## LOC101264394 – Voltage-dependent anion-selective channel protein in Solanum lycopersicum

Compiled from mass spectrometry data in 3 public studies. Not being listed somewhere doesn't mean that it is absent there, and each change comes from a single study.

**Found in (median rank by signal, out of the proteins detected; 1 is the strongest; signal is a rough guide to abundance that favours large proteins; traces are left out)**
leaf	#76 of 2100 (1 study)
stamen	#180 of 2100 (1 study)

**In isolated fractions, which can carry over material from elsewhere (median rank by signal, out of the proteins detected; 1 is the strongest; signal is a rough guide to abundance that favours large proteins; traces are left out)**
phloem exudate	#390 of 1900 (1 study)